== TCDM_07641 Uncharacterized protein, Trypanosoma cruzi ==

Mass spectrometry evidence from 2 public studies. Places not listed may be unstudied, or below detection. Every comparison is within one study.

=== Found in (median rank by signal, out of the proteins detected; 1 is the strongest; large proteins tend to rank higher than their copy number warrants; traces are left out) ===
* cultured cells  #1900 of 3400 (2 studies, 1700 to 2000)

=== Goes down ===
* metacyclic trypomastigotes vs epimastigotes, in Trypanosoma cruzi Sylvio X10 metacyclic trypomastigotes purified from culture vs Trypanosoma cruzi Sylvio X10 epimastigotes from axenic culture: 1.4× (n=4)
* amastigotes vs epimastigotes, in Trypanosoma cruzi Sylvio X10 amastigotes purified from infected H9-C2 cardiomyocyte cultures vs Trypanosoma cruzi Sylvio X10 epimastigotes from axenic culture: 1.5× (n=4)
* cell-derived trypomastigotes vs epimastigotes, in Trypanosoma cruzi Sylvio X10 cell culture-derived trypomastigotes from infected H9-C2 cardiomyocyte cultures vs Trypanosoma cruzi Sylvio X10 epimastigotes from axenic culture: 1.9× (n=4)